# Lipids of human microglia engrafted in amyloid-model versus control hCSF1 mouse brain

Wild-type human iPSC-derived microglia were transplanted into hCSF1 mice or into 5x-hCSF1 littermates, and the host microglia were depleted. The 5x-hCSF1 mice carry mutant human APP and presenilin-1 transgenes and develop amyloid plaques by about six months of age. At six and a half months the human microglia were isolated from brain and their lipids were measured by targeted negative-mode LC-MS/MS.

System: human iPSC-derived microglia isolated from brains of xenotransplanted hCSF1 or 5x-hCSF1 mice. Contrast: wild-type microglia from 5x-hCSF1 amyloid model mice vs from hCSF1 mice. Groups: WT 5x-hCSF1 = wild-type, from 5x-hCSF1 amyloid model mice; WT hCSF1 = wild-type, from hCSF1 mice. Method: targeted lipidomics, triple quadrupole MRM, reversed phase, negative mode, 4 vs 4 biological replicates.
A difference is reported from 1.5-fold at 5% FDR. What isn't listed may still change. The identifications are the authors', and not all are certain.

Of 45 compounds compared, 1 was higher and none lower in “WT 5x-hCSF1” than in “WT hCSF1”.

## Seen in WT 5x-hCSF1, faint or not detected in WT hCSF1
• GM3 d36:1 — 4/4 replicates

GM3 d36:1 was detected only in microglia from amyloid-bearing hosts and was not detected in those from control hosts. It may lie near the detection limit. GM3 is a simple ganglioside and the precursor of more complex gangliosides, and it tends to build up when lysosomal lipid breakdown is strained.